# ZEAMMB73_Zm00001d005974 – Carboxypeptidase, Zea mays

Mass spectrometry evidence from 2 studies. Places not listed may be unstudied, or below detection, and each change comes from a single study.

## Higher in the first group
- roots of greenhouse-grown maize plants inoculated with Andropogon virginicus soil rhizobiota | live vs autoclaved Andropogon inoculum, both under drought | 77-fold (n=3)
- roots of greenhouse-grown maize plants inoculated with Andropogon virginicus soil rhizobiota | live vs autoclaved Andropogon inoculum, both under ambient moisture | 230-fold (n=3)

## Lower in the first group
- leaves of drought-sensitive popcorn inbred line L61 (Zea mays var. everta) | water stress vs well-watered | quantified only in sensitive irrigated (n=3)